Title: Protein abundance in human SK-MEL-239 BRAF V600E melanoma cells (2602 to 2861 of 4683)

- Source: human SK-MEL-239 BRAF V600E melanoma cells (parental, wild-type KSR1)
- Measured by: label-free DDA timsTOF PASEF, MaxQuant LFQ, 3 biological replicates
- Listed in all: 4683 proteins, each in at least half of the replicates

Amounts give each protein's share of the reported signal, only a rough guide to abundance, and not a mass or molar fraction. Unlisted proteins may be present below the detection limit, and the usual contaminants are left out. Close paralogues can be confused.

{"rank": 2602, "symbol": "UBE3C", "share (ppm)": 53, "detected in": "3/3"}
{"rank": 2603, "symbol": "YY1/YY2", "share (ppm)": 53, "detected in": "3/3"}
{"rank": 2604, "symbol": "CDK2AP1", "share (ppm)": 53, "detected in": "2/3"}
{"rank": 2605, "symbol": "PSMG3", "share (ppm)": 53, "detected in": "3/3"}
{"rank": 2606, "symbol": "GSK3B", "share (ppm)": 53, "detected in": "3/3"}
{"rank": 2607, "symbol": "FANCD2", "share (ppm)": 53, "detected in": "3/3"}
{"rank": 2608, "symbol": "MPI", "share (ppm)": 53, "detected in": "3/3"}
{"rank": 2609, "symbol": "CERT1", "share (ppm)": 53, "detected in": "3/3"}
{"rank": 2610, "symbol": "RCC1L", "share (ppm)": 53, "detected in": "3/3"}
{"rank": 2611, "symbol": "GTF3C4", "share (ppm)": 53, "detected in": "3/3"}
{"rank": 2612, "symbol": "EMC3", "share (ppm)": 53, "detected in": "3/3"}
{"rank": 2613, "symbol": "SEC23IP", "share (ppm)": 53, "detected in": "3/3"}
{"rank": 2614, "symbol": "CHAF1A", "share (ppm)": 53, "detected in": "3/3"}
{"rank": 2615, "symbol": "LYAR", "share (ppm)": 53, "detected in": "3/3"}
{"rank": 2616, "symbol": "SMARCD2", "share (ppm)": 53, "detected in": "3/3"}
{"rank": 2617, "symbol": "DDX41", "share (ppm)": 53, "detected in": "3/3"}
{"rank": 2618, "symbol": "APPL1", "share (ppm)": 53, "detected in": "3/3"}
{"rank": 2619, "symbol": "SSU72", "share (ppm)": 53, "detected in": "3/3"}
{"rank": 2620, "symbol": "SUGP1", "share (ppm)": 53, "detected in": "3/3"}
{"rank": 2621, "symbol": "ACYP1", "share (ppm)": 53, "detected in": "3/3"}
{"rank": 2622, "symbol": "KRI1", "share (ppm)": 53, "detected in": "3/3"}
{"rank": 2623, "symbol": "MRPL1", "share (ppm)": 53, "detected in": "3/3"}
{"rank": 2624, "symbol": "TNRC6B", "share (ppm)": 53, "detected in": "3/3"}
{"rank": 2625, "symbol": "PIEZO1", "share (ppm)": 52, "detected in": "2/3"}
{"rank": 2626, "symbol": "KLC2", "share (ppm)": 52, "detected in": "3/3"}
{"rank": 2627, "symbol": "IL1RAP", "share (ppm)": 52, "detected in": "2/3"}
{"rank": 2628, "symbol": "NEMF", "share (ppm)": 52, "detected in": "3/3"}
{"rank": 2629, "symbol": "FARP1", "share (ppm)": 52, "detected in": "3/3"}
{"rank": 2630, "symbol": "INTS13", "share (ppm)": 52, "detected in": "3/3"}
{"rank": 2631, "symbol": "PDE12", "share (ppm)": 52, "detected in": "3/3"}
{"rank": 2632, "symbol": "UFC1", "share (ppm)": 52, "detected in": "3/3"}
{"rank": 2633, "symbol": "CD63", "share (ppm)": 52, "detected in": "3/3"}
{"rank": 2634, "symbol": "STK39", "share (ppm)": 52, "detected in": "3/3"}
{"rank": 2635, "symbol": "CRIP2", "share (ppm)": 52, "detected in": "3/3"}
{"rank": 2636, "symbol": "ANKRD28", "share (ppm)": 52, "detected in": "3/3"}
{"rank": 2637, "symbol": "DCAF13", "share (ppm)": 52, "detected in": "3/3"}
{"rank": 2638, "symbol": "SPATS2L", "share (ppm)": 52, "detected in": "3/3"}
{"rank": 2639, "symbol": "CBX8", "share (ppm)": 52, "detected in": "3/3"}
{"rank": 2640, "symbol": "TAX1BP3", "share (ppm)": 52, "detected in": "3/3"}
{"rank": 2641, "symbol": "MAN2B1", "share (ppm)": 52, "detected in": "3/3"}
{"rank": 2642, "symbol": "TSR2", "share (ppm)": 52, "detected in": "3/3"}
{"rank": 2643, "symbol": "LRPAP1", "share (ppm)": 52, "detected in": "3/3"}
{"rank": 2644, "symbol": "NUP88", "share (ppm)": 52, "detected in": "3/3"}
{"rank": 2645, "symbol": "DPP9", "share (ppm)": 52, "detected in": "3/3"}
{"rank": 2646, "symbol": "TCEAL9", "share (ppm)": 51, "detected in": "2/3"}
{"rank": 2647, "symbol": "CHID1", "share (ppm)": 51, "detected in": "3/3"}
{"rank": 2648, "symbol": "PAN3", "share (ppm)": 51, "detected in": "2/3"}
{"rank": 2649, "symbol": "IGF2BP2", "share (ppm)": 51, "detected in": "3/3"}
{"rank": 2650, "symbol": "DDX49", "share (ppm)": 51, "detected in": "3/3"}
{"rank": 2651, "symbol": "RAB8B", "share (ppm)": 51, "detected in": "3/3"}
{"rank": 2652, "symbol": "CBX5", "share (ppm)": 51, "detected in": "3/3"}
{"rank": 2653, "symbol": "MRPS6", "share (ppm)": 51, "detected in": "3/3"}
{"rank": 2654, "symbol": "WAC", "share (ppm)": 51, "detected in": "3/3"}
{"rank": 2655, "symbol": "RAB3A/RAB3C", "share (ppm)": 51, "detected in": "3/3"}
{"rank": 2656, "symbol": "MOB4", "share (ppm)": 51, "detected in": "3/3"}
{"rank": 2657, "symbol": "RMDN3", "share (ppm)": 51, "detected in": "3/3"}
{"rank": 2658, "symbol": "HPF1", "share (ppm)": 51, "detected in": "3/3"}
{"rank": 2659, "symbol": "FAR1", "share (ppm)": 51, "detected in": "3/3"}
{"rank": 2660, "symbol": "DST", "share (ppm)": 51, "detected in": "3/3"}
{"rank": 2661, "symbol": "GSK3A", "share (ppm)": 51, "detected in": "3/3"}
{"rank": 2662, "symbol": "DCTPP1", "share (ppm)": 50, "detected in": "3/3"}
{"rank": 2663, "symbol": "PPP1R8", "share (ppm)": 50, "detected in": "3/3"}
{"rank": 2664, "symbol": "RAI1", "share (ppm)": 50, "detected in": "3/3"}
{"rank": 2665, "symbol": "CENPK", "share (ppm)": 50, "detected in": "3/3"}
{"rank": 2666, "symbol": "PGM3", "share (ppm)": 50, "detected in": "3/3"}
{"rank": 2667, "symbol": "WDR3", "share (ppm)": 50, "detected in": "3/3"}
{"rank": 2668, "symbol": "TOE1", "share (ppm)": 50, "detected in": "3/3"}
{"rank": 2669, "symbol": "EIF2B1", "share (ppm)": 50, "detected in": "3/3"}
{"rank": 2670, "symbol": "ZNF22", "share (ppm)": 50, "detected in": "3/3"}
{"rank": 2671, "symbol": "FHOD1", "share (ppm)": 50, "detected in": "3/3"}
{"rank": 2672, "symbol": "TRIM2", "share (ppm)": 50, "detected in": "3/3"}
{"rank": 2673, "symbol": "NUDT9", "share (ppm)": 50, "detected in": "3/3"}
{"rank": 2674, "symbol": "ACADSB", "share (ppm)": 50, "detected in": "3/3"}
{"rank": 2675, "symbol": "CDC16", "share (ppm)": 50, "detected in": "3/3"}
{"rank": 2676, "symbol": "POLR1B", "share (ppm)": 50, "detected in": "3/3"}
{"rank": 2677, "symbol": "EXOSC2", "share (ppm)": 50, "detected in": "3/3"}
{"rank": 2678, "symbol": "FNIP2/FNIP1", "share (ppm)": 50, "detected in": "3/3"}
{"rank": 2679, "symbol": "MRPS16", "share (ppm)": 50, "detected in": "3/3"}
{"rank": 2680, "symbol": "MLH1", "share (ppm)": 50, "detected in": "3/3"}
{"rank": 2681, "symbol": "COA6", "share (ppm)": 50, "detected in": "3/3"}
{"rank": 2682, "symbol": "UNC93B1", "share (ppm)": 50, "detected in": "3/3"}
{"rank": 2683, "symbol": "PRPF38A", "share (ppm)": 50, "detected in": "3/3"}
{"rank": 2684, "symbol": "SRA1", "share (ppm)": 50, "detected in": "3/3"}
{"rank": 2685, "symbol": "ALDH16A1", "share (ppm)": 50, "detected in": "3/3"}
{"rank": 2686, "symbol": "SELENOS", "share (ppm)": 50, "detected in": "3/3"}
{"rank": 2687, "symbol": "REEP4", "share (ppm)": 50, "detected in": "3/3"}
{"rank": 2688, "symbol": "PRUNE2", "share (ppm)": 50, "detected in": "3/3"}
{"rank": 2689, "symbol": "FAM114A1", "share (ppm)": 50, "detected in": "3/3"}
{"rank": 2690, "symbol": "TNPO2", "share (ppm)": 50, "detected in": "2/3"}
{"rank": 2691, "symbol": "OSBPL8", "share (ppm)": 50, "detected in": "3/3"}
{"rank": 2692, "symbol": "CLNS1A", "share (ppm)": 50, "detected in": "3/3"}
{"rank": 2693, "symbol": "PDE4DIP", "share (ppm)": 50, "detected in": "2/3"}
{"rank": 2694, "symbol": "Q6ZSR9", "share (ppm)": 50, "detected in": "3/3"}
{"rank": 2695, "symbol": "DPM1", "share (ppm)": 50, "detected in": "3/3"}
{"rank": 2696, "symbol": "NFIC", "share (ppm)": 50, "detected in": "3/3"}
{"rank": 2697, "symbol": "TOR1AIP1", "share (ppm)": 50, "detected in": "3/3"}
{"rank": 2698, "symbol": "BRAT1", "share (ppm)": 50, "detected in": "2/3"}
{"rank": 2699, "symbol": "BCAT2", "share (ppm)": 49, "detected in": "3/3"}
{"rank": 2700, "symbol": "EMC7", "share (ppm)": 49, "detected in": "3/3"}
{"rank": 2701, "symbol": "MAPKAPK2", "share (ppm)": 49, "detected in": "3/3"}
{"rank": 2702, "symbol": "TICAM2/TMED7", "share (ppm)": 49, "detected in": "3/3"}
{"rank": 2703, "symbol": "MRPL24", "share (ppm)": 49, "detected in": "3/3"}
{"rank": 2704, "symbol": "KCTD15", "share (ppm)": 49, "detected in": "3/3"}
{"rank": 2705, "symbol": "RPAP3", "share (ppm)": 49, "detected in": "3/3"}
{"rank": 2706, "symbol": "RAD9A", "share (ppm)": 49, "detected in": "3/3"}
{"rank": 2707, "symbol": "RBM12B", "share (ppm)": 49, "detected in": "3/3"}
{"rank": 2708, "symbol": "ADISSP", "share (ppm)": 49, "detected in": "3/3"}
{"rank": 2709, "symbol": "ZC3H4", "share (ppm)": 49, "detected in": "3/3"}
{"rank": 2710, "symbol": "PPCS", "share (ppm)": 49, "detected in": "3/3"}
{"rank": 2711, "symbol": "GABARAP", "share (ppm)": 49, "detected in": "3/3"}
{"rank": 2712, "symbol": "ARFGEF2", "share (ppm)": 49, "detected in": "3/3"}
{"rank": 2713, "symbol": "LUC7L", "share (ppm)": 49, "detected in": "3/3"}
{"rank": 2714, "symbol": "RUFY1", "share (ppm)": 49, "detected in": "3/3"}
{"rank": 2715, "symbol": "OXA1L", "share (ppm)": 49, "detected in": "3/3"}
{"rank": 2716, "symbol": "WDHD1", "share (ppm)": 49, "detected in": "3/3"}
{"rank": 2717, "symbol": "CLPTM1", "share (ppm)": 49, "detected in": "3/3"}
{"rank": 2718, "symbol": "SLC4A7", "share (ppm)": 49, "detected in": "3/3"}
{"rank": 2719, "symbol": "THNSL1", "share (ppm)": 49, "detected in": "3/3"}
{"rank": 2720, "symbol": "RABGGTA", "share (ppm)": 49, "detected in": "3/3"}
{"rank": 2721, "symbol": "SLC16A3", "share (ppm)": 49, "detected in": "3/3"}
{"rank": 2722, "symbol": "GALNT7", "share (ppm)": 49, "detected in": "2/3"}
{"rank": 2723, "symbol": "THOC5", "share (ppm)": 49, "detected in": "3/3"}
{"rank": 2724, "symbol": "EXOC8", "share (ppm)": 49, "detected in": "3/3"}
{"rank": 2725, "symbol": "DNAJB4", "share (ppm)": 49, "detected in": "3/3"}
{"rank": 2726, "symbol": "SSR1", "share (ppm)": 49, "detected in": "2/3"}
{"rank": 2727, "symbol": "NHSL1", "share (ppm)": 49, "detected in": "3/3"}
{"rank": 2728, "symbol": "GID8", "share (ppm)": 49, "detected in": "3/3"}
{"rank": 2729, "symbol": "MRPS27", "share (ppm)": 49, "detected in": "3/3"}
{"rank": 2730, "symbol": "SLC25A12", "share (ppm)": 49, "detected in": "3/3"}
{"rank": 2731, "symbol": "NHLRC2", "share (ppm)": 49, "detected in": "3/3"}
{"rank": 2732, "symbol": "SLC4A1AP", "share (ppm)": 49, "detected in": "3/3"}
{"rank": 2733, "symbol": "RABEP2", "share (ppm)": 49, "detected in": "3/3"}
{"rank": 2734, "symbol": "MAPRE2", "share (ppm)": 48, "detected in": "3/3"}
{"rank": 2735, "symbol": "FAM91A1", "share (ppm)": 48, "detected in": "3/3"}
{"rank": 2736, "symbol": "MAD1L1", "share (ppm)": 48, "detected in": "3/3"}
{"rank": 2737, "symbol": "GEMIN4", "share (ppm)": 48, "detected in": "2/3"}
{"rank": 2738, "symbol": "CYP51A1", "share (ppm)": 48, "detected in": "3/3"}
{"rank": 2739, "symbol": "ZNRD2", "share (ppm)": 48, "detected in": "3/3"}
{"rank": 2740, "symbol": "NDUFB11", "share (ppm)": 48, "detected in": "3/3"}
{"rank": 2741, "symbol": "GADD45GIP1", "share (ppm)": 48, "detected in": "3/3"}
{"rank": 2742, "symbol": "ZNF644", "share (ppm)": 48, "detected in": "2/3"}
{"rank": 2743, "symbol": "TDP2", "share (ppm)": 48, "detected in": "3/3"}
{"rank": 2744, "symbol": "CDC34", "share (ppm)": 48, "detected in": "3/3"}
{"rank": 2745, "symbol": "PGAM5", "share (ppm)": 48, "detected in": "3/3"}
{"rank": 2746, "symbol": "NOL12", "share (ppm)": 48, "detected in": "3/3"}
{"rank": 2747, "symbol": "MRPS33", "share (ppm)": 48, "detected in": "3/3"}
{"rank": 2748, "symbol": "NDUFC2", "share (ppm)": 48, "detected in": "3/3"}
{"rank": 2749, "symbol": "MSRA", "share (ppm)": 48, "detected in": "3/3"}
{"rank": 2750, "symbol": "SAAL1", "share (ppm)": 48, "detected in": "3/3"}
{"rank": 2751, "symbol": "SLC25A4", "share (ppm)": 48, "detected in": "3/3"}
{"rank": 2752, "symbol": "NOC4L", "share (ppm)": 48, "detected in": "3/3"}
{"rank": 2753, "symbol": "PPDPF", "share (ppm)": 48, "detected in": "3/3"}
{"rank": 2754, "symbol": "TRMT1L", "share (ppm)": 48, "detected in": "3/3"}
{"rank": 2755, "symbol": "TCF25", "share (ppm)": 48, "detected in": "3/3"}
{"rank": 2756, "symbol": "ADPGK", "share (ppm)": 48, "detected in": "3/3"}
{"rank": 2757, "symbol": "VPS16", "share (ppm)": 48, "detected in": "3/3"}
{"rank": 2758, "symbol": "CASP3", "share (ppm)": 48, "detected in": "3/3"}
{"rank": 2759, "symbol": "PARVA", "share (ppm)": 48, "detected in": "3/3"}
{"rank": 2760, "symbol": "TNIK", "share (ppm)": 48, "detected in": "3/3"}
{"rank": 2761, "symbol": "SS18", "share (ppm)": 48, "detected in": "3/3"}
{"rank": 2762, "symbol": "SREK1", "share (ppm)": 48, "detected in": "3/3"}
{"rank": 2763, "symbol": "SNAPIN", "share (ppm)": 47, "detected in": "3/3"}
{"rank": 2764, "symbol": "PDHX", "share (ppm)": 47, "detected in": "3/3"}
{"rank": 2765, "symbol": "POMP", "share (ppm)": 47, "detected in": "3/3"}
{"rank": 2766, "symbol": "CDC40", "share (ppm)": 47, "detected in": "3/3"}
{"rank": 2767, "symbol": "UCK2", "share (ppm)": 47, "detected in": "3/3"}
{"rank": 2768, "symbol": "RBM22", "share (ppm)": 47, "detected in": "3/3"}
{"rank": 2769, "symbol": "NACC1", "share (ppm)": 47, "detected in": "3/3"}
{"rank": 2770, "symbol": "RHOC", "share (ppm)": 47, "detected in": "3/3"}
{"rank": 2771, "symbol": "AKAP13", "share (ppm)": 47, "detected in": "3/3"}
{"rank": 2772, "symbol": "MRPS26", "share (ppm)": 47, "detected in": "3/3"}
{"rank": 2773, "symbol": "IFRD1", "share (ppm)": 47, "detected in": "3/3"}
{"rank": 2774, "symbol": "ZCCHC8", "share (ppm)": 47, "detected in": "3/3"}
{"rank": 2775, "symbol": "STX5", "share (ppm)": 47, "detected in": "3/3"}
{"rank": 2776, "symbol": "FYCO1", "share (ppm)": 47, "detected in": "3/3"}
{"rank": 2777, "symbol": "ACAD10", "share (ppm)": 47, "detected in": "3/3"}
{"rank": 2778, "symbol": "DIDO1", "share (ppm)": 47, "detected in": "3/3"}
{"rank": 2779, "symbol": "CEP170", "share (ppm)": 47, "detected in": "3/3"}
{"rank": 2780, "symbol": "USP8", "share (ppm)": 47, "detected in": "3/3"}
{"rank": 2781, "symbol": "EEFSEC", "share (ppm)": 47, "detected in": "3/3"}
{"rank": 2782, "symbol": "NENF", "share (ppm)": 47, "detected in": "3/3"}
{"rank": 2783, "symbol": "FDX2", "share (ppm)": 47, "detected in": "3/3"}
{"rank": 2784, "symbol": "DHX29", "share (ppm)": 47, "detected in": "3/3"}
{"rank": 2785, "symbol": "HMGN4", "share (ppm)": 47, "detected in": "3/3"}
{"rank": 2786, "symbol": "CMC1", "share (ppm)": 47, "detected in": "3/3"}
{"rank": 2787, "symbol": "PSMG2", "share (ppm)": 47, "detected in": "3/3"}
{"rank": 2788, "symbol": "NUDT4/NUDT4B", "share (ppm)": 47, "detected in": "3/3"}
{"rank": 2789, "symbol": "PREB", "share (ppm)": 47, "detected in": "3/3"}
{"rank": 2790, "symbol": "MRPS5", "share (ppm)": 47, "detected in": "3/3"}
{"rank": 2791, "symbol": "NAPRT", "share (ppm)": 47, "detected in": "3/3"}
{"rank": 2792, "symbol": "MIA3", "share (ppm)": 47, "detected in": "3/3"}
{"rank": 2793, "symbol": "TES", "share (ppm)": 47, "detected in": "3/3"}
{"rank": 2794, "symbol": "EMC8", "share (ppm)": 47, "detected in": "3/3"}
{"rank": 2795, "symbol": "DAG1", "share (ppm)": 47, "detected in": "3/3"}
{"rank": 2796, "symbol": "PKN1", "share (ppm)": 47, "detected in": "3/3"}
{"rank": 2797, "symbol": "COL4A2", "share (ppm)": 47, "detected in": "3/3"}
{"rank": 2798, "symbol": "RAB27A", "share (ppm)": 47, "detected in": "3/3"}
{"rank": 2799, "symbol": "RBM19", "share (ppm)": 47, "detected in": "3/3"}
{"rank": 2800, "symbol": "RAP2A", "share (ppm)": 46, "detected in": "3/3"}
{"rank": 2801, "symbol": "AAK1", "share (ppm)": 46, "detected in": "3/3"}
{"rank": 2802, "symbol": "SHOC2", "share (ppm)": 46, "detected in": "3/3"}
{"rank": 2803, "symbol": "CARS1", "share (ppm)": 46, "detected in": "3/3"}
{"rank": 2804, "symbol": "PPP6R1", "share (ppm)": 46, "detected in": "3/3"}
{"rank": 2805, "symbol": "STUB1", "share (ppm)": 46, "detected in": "3/3"}
{"rank": 2806, "symbol": "DHCR24", "share (ppm)": 46, "detected in": "3/3"}
{"rank": 2807, "symbol": "AKT1", "share (ppm)": 46, "detected in": "3/3"}
{"rank": 2808, "symbol": "DIABLO", "share (ppm)": 46, "detected in": "3/3"}
{"rank": 2809, "symbol": "CHMP2B", "share (ppm)": 46, "detected in": "3/3"}
{"rank": 2810, "symbol": "ABHD12", "share (ppm)": 46, "detected in": "3/3"}
{"rank": 2811, "symbol": "FMR1", "share (ppm)": 46, "detected in": "3/3"}
{"rank": 2812, "symbol": "PLBD2", "share (ppm)": 46, "detected in": "3/3"}
{"rank": 2813, "symbol": "BCKDHB", "share (ppm)": 46, "detected in": "2/3"}
{"rank": 2814, "symbol": "AP1S2", "share (ppm)": 46, "detected in": "3/3"}
{"rank": 2815, "symbol": "C8orf82", "share (ppm)": 46, "detected in": "3/3"}
{"rank": 2816, "symbol": "MRPL11", "share (ppm)": 46, "detected in": "3/3"}
{"rank": 2817, "symbol": "NARS2", "share (ppm)": 46, "detected in": "3/3"}
{"rank": 2818, "symbol": "SLC43A3", "share (ppm)": 46, "detected in": "2/3"}
{"rank": 2819, "symbol": "LAMTOR2", "share (ppm)": 46, "detected in": "2/3"}
{"rank": 2820, "symbol": "HSPA12A", "share (ppm)": 46, "detected in": "3/3"}
{"rank": 2821, "symbol": "CSRP2", "share (ppm)": 46, "detected in": "3/3"}
{"rank": 2822, "symbol": "POLB", "share (ppm)": 46, "detected in": "3/3"}
{"rank": 2823, "symbol": "RRP1", "share (ppm)": 46, "detected in": "3/3"}
{"rank": 2824, "symbol": "SH3BGRL", "share (ppm)": 46, "detected in": "3/3"}
{"rank": 2825, "symbol": "MYL6B", "share (ppm)": 46, "detected in": "3/3"}
{"rank": 2826, "symbol": "SPRYD7", "share (ppm)": 46, "detected in": "3/3"}
{"rank": 2827, "symbol": "SLC35E1", "share (ppm)": 46, "detected in": "3/3"}
{"rank": 2828, "symbol": "LSG1", "share (ppm)": 46, "detected in": "3/3"}
{"rank": 2829, "symbol": "XAB2", "share (ppm)": 46, "detected in": "3/3"}
{"rank": 2830, "symbol": "EXOSC4", "share (ppm)": 46, "detected in": "3/3"}
{"rank": 2831, "symbol": "ZEB2", "share (ppm)": 45, "detected in": "3/3"}
{"rank": 2832, "symbol": "UAP1L1", "share (ppm)": 45, "detected in": "3/3"}
{"rank": 2833, "symbol": "SLC30A1", "share (ppm)": 45, "detected in": "3/3"}
{"rank": 2834, "symbol": "NDUFV3", "share (ppm)": 45, "detected in": "3/3"}
{"rank": 2835, "symbol": "TRIOBP", "share (ppm)": 45, "detected in": "3/3"}
{"rank": 2836, "symbol": "TAMM41", "share (ppm)": 45, "detected in": "3/3"}
{"rank": 2837, "symbol": "MCAT", "share (ppm)": 45, "detected in": "3/3"}
{"rank": 2838, "symbol": "ARIH2", "share (ppm)": 45, "detected in": "3/3"}
{"rank": 2839, "symbol": "STK4", "share (ppm)": 45, "detected in": "3/3"}
{"rank": 2840, "symbol": "NDUFAF3", "share (ppm)": 45, "detected in": "3/3"}
{"rank": 2841, "symbol": "RTF2", "share (ppm)": 45, "detected in": "3/3"}
{"rank": 2842, "symbol": "ATP13A1", "share (ppm)": 45, "detected in": "3/3"}
{"rank": 2843, "symbol": "MPDU1", "share (ppm)": 45, "detected in": "3/3"}
{"rank": 2844, "symbol": "LCP1", "share (ppm)": 45, "detected in": "2/3"}
{"rank": 2845, "symbol": "CLPX", "share (ppm)": 45, "detected in": "3/3"}
{"rank": 2846, "symbol": "IRF2BPL", "share (ppm)": 45, "detected in": "3/3"}
{"rank": 2847, "symbol": "CRYZL1", "share (ppm)": 45, "detected in": "3/3"}
{"rank": 2848, "symbol": "RAB2B", "share (ppm)": 45, "detected in": "3/3"}
{"rank": 2849, "symbol": "PIGK", "share (ppm)": 45, "detected in": "3/3"}
{"rank": 2850, "symbol": "NAV2", "share (ppm)": 45, "detected in": "3/3"}
{"rank": 2851, "symbol": "MFN1", "share (ppm)": 45, "detected in": "3/3"}
{"rank": 2852, "symbol": "MEMO1", "share (ppm)": 45, "detected in": "3/3"}
{"rank": 2853, "symbol": "SLC16A1", "share (ppm)": 45, "detected in": "3/3"}
{"rank": 2854, "symbol": "PEX3", "share (ppm)": 45, "detected in": "3/3"}
{"rank": 2855, "symbol": "THEMIS2", "share (ppm)": 45, "detected in": "3/3"}
{"rank": 2856, "symbol": "REXO4", "share (ppm)": 45, "detected in": "3/3"}
{"rank": 2857, "symbol": "AP1G1", "share (ppm)": 45, "detected in": "3/3"}
{"rank": 2858, "symbol": "ARMCX3", "share (ppm)": 45, "detected in": "3/3"}
{"rank": 2859, "symbol": "GNA11", "share (ppm)": 45, "detected in": "3/3"}
{"rank": 2860, "symbol": "MED19", "share (ppm)": 45, "detected in": "2/3"}
{"rank": 2861, "symbol": "SMAD2", "share (ppm)": 45, "detected in": "3/3"}